Galectin-3-binding protein (Lgals3bp), Rattus norvegicus [O70513]

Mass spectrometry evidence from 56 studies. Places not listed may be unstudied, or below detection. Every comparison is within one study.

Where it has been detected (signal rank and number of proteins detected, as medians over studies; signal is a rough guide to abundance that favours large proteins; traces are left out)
intestinal fluid: rank 110 of 480 (1 study)
NR8383 cells: rank 650 of 3700 (2 studies, 540 to 760)
cerebrospinal fluid: rank 290 of 730 (2 studies, 76 to 510)
thymus: rank 680 of 3800 (1 study)
bronchoalveolar lavage fluid: rank 280 of 470 (1 study)
cultured neuronal cells: rank 1000 of 6300 (1 study)
atrial cardiomyocytes: rank 870 of 4400 (1 study)
INS-1 cells: rank 980 of 5000 (1 study)
PC12 cells: rank 910 of 3900 (1 study)
bone marrow mesenchymal stromal cells: rank 1500 of 7300 (1 study)
NR8383 macrophages: rank 650 of 1300 (1 study)
blood: rank 740 of 1400 (1 study)
cardiomyocyte-neuron co-culture: rank 1100 of 2500 (1 study)
INS-1 832/13 cells: rank 1300 of 3200 (1 study)
INS-1E cells: rank 1800 of 6300 (2 studies, 1500 to 2100)
cardiomyocytes: rank 1700 of 4700 (2 studies, 1600 to 1700)
spleen: rank 1200 of 2600 (1 study)
ovary: rank 1200 of 2400 (1 study)
lung: rank 2000 of 5100 (3 studies, 1700 to 2000)
astrocytes: rank 1800 of 3700 (1 study)
urine: rank 1300 of 1900 (1 study)
neurointermediate lobe of pituitary: rank 2800 of 7400 (2 studies, 2500 to 3100)
left atrium: rank 2600 of 5600 (1 study)
testis: rank 1900 of 2800 (1 study)
liver: rank 2200 of 3300 (5 studies, 1400 to 3900)
right atrium: rank 2800 of 5700 (1 study)
left ventricle: rank 2800 of 5400 (1 study)
heart: rank 2600 of 4400 (6 studies, 990 to 3300)
spinal cord: rank 3000 of 5700 (2 studies, 2900 to 3200)
R28 cells: rank 2600 of 4200 (1 study)
right ventricle: rank 3000 of 5300 (1 study)
kidney: rank 3600 of 7300 (3 studies, 3000 to 4400)
glomerulus: rank 3500 of 6200 (1 study)
kidney tubules: rank 4100 of 5900 (1 study)

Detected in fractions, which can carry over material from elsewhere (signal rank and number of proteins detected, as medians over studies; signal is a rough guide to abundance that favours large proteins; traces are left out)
C6 cells, extracellular vesicles: rank 1 of 140 (1 study)
C6 cells, culture medium: rank 38 of 630 (1 study)
cultured neuronal cells, culture medium: rank 91 of 2900 (1 study)
PC12 cells, culture medium: rank 140 of 1600 (2 studies, 79 to 200)
NR8383 macrophages, culture medium: rank 83 of 540 (1 study)
neonatal ventricular myocytes, culture medium: rank 92 of 620 (1 study)
NR8383 cells, culture medium: rank 90 of 450 (1 study)
liver, microsomes: rank 620 of 5400 (1 study)
cardiomyocytes, membranes and myofilaments: rank 380 of 1500 (1 study)
INS-1E cells, membranes: rank 1200 of 9300 (1 study)
INS-1E cells, nucleus: rank 1800 of 9300 (1 study)

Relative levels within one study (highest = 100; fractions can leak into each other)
lung 100, kidney 53, testis 29
microvascular fragment spheroids 100, tumor cell spheroids 70, angiotumoroids 29
fractions of INS-1E cells: membranes 100, nucleus 77, whole 54, cytoplasm 4

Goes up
MCAO with 7 days reperfusion vs sham [right cerebral cortex of adult rats]: 1.7x (n=4)
MCAO with 14 days reperfusion vs sham [right cerebral cortex of adult rats]: 1.9x (n=4)
doxorubicin vs saline [hearts of young Sprague-Dawley rats, males and females pooled]: 2.1x (n=6)
NHE6 knockout vs wild type [hippocampus of young (1.5-month-old) male rats]: 1.8x (n=7)
NHE6 knockout vs wild type [hippocampus of 8.5-month-old male rats]: 2.1x (n=7)
7-day myotubes vs undifferentiated myoblasts [membrane-enriched fraction of rat L6 myoblast cell line differentiated into myotubes]: 1.3x (n=3)
Tbx18 transduction vs GFP transduction [neonatal rat ventricular myocytes in culture]: 3x (n=5)
ATG5 knockout vs wild type [rat PC12 cells (total cell lysate)]: 3.4x (n=3)
3D spheroid culture vs 2D monolayer culture [primary cells from DMBA-induced mammary tumours of female Wistar rats, expanded in culture]: 7.4x (n=5)

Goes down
angiotumoroid (tumor cells plus microvascular fragments) vs tumor cell spheroid [angiotumoroids of primary rat breast tumor cells co-cultured with adipose-derived microvascular fragments in low-attachment culture vs spheroids of primary rat breast tumor cells grown in low-attachment culture]: 2.4x (n=4)
angiotumoroid (tumor cells plus microvascular fragments) vs microvascular fragment spheroid [angiotumoroids of primary rat breast tumor cells co-cultured with adipose-derived microvascular fragments in low-attachment culture vs spheroids of rat adipose-derived microvascular fragments grown in low-attachment culture]: 3.3x (n=4)
100 µM proprotein convertase inhibitor vs DMSO [serum-free culture medium of rat C6 glioma cells]: 2.3x (n=3)
150 µM proprotein convertase inhibitor vs DMSO [serum-free culture medium of rat C6 glioma cells]: 3.4x (n=3)

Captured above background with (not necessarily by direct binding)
UV crosslinking vs no UV, after pacSph labelling [streptavidin pull-downs of pacSph-labelled sphingolipid-protein complexes from Sgpl1-knockout rat Ins1E cells]: 6.8x (n=4, technical repeats)

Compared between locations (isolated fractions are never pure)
cytoplasm vs total lysate [Rattus norvegicus INS-1E cells]: 13x lower (n=3)
lung vs kidney [Rattus norvegicus]: 1.7x higher (n=4)